Arabidopsis thaliana CuAOgamma2 (Amine oxidase [copper-containing] gamma 2)

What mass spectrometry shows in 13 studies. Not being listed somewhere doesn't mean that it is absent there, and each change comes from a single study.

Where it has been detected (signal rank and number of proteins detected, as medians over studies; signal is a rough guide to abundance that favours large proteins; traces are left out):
- seedling; #2800 of 5600 (4 studies, 1900 to 4200)
- whole plant; #3500 of 6500 (3 studies, 3200 to 4500)
- root; #4000 of 7600 (3 studies, 2400 to 5100)

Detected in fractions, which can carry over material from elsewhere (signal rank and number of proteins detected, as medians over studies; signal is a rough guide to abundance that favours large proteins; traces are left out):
- leaf apoplast, apoplastic fluid (Arabidopsis thaliana with Albugo candida); #180 of 2000 (1 study)
- leaf apoplast, apoplastic fluid (Arabidopsis thaliana with Albugo laibachii); #200 of 2000 (1 study)
- leaf apoplast, apoplastic fluid; #210 of 1400 (2 studies, 140 to 280)
- leaf, cell wall; #350 of 2300 (1 study)
- rosette, apoplast; #210 of 780 (1 study)

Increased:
- carbon starvation vs control with carbon, in atg5 knockout, in Arabidopsis thaliana plants: quantified only in atg5 carbon starvation (n=4)

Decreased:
- nitrogen starvation vs control with nitrogen, in atg7 knockout, in Arabidopsis thaliana plants: quantified only in atg7 control (n=4)
- nitrogen starvation vs control with nitrogen, in atg8 nine-gene mutant, in Arabidopsis thaliana plants: quantified only in atg8 control (n=4)